## Ttk (Ttk protein kinase), Rattus norvegicus

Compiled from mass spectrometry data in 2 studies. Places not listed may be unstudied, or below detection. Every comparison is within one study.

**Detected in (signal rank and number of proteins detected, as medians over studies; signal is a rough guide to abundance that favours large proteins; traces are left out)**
heart primordium — rank 2800 of 7200 (1 study)
spermatocytes — rank 2400 of 4300 (1 study)
Sertoli cells — rank 2800 of 4400 (1 study)
spermatids — rank 2900 of 4200 (1 study)
primitive heart tube — rank 4400 of 7100 (1 study)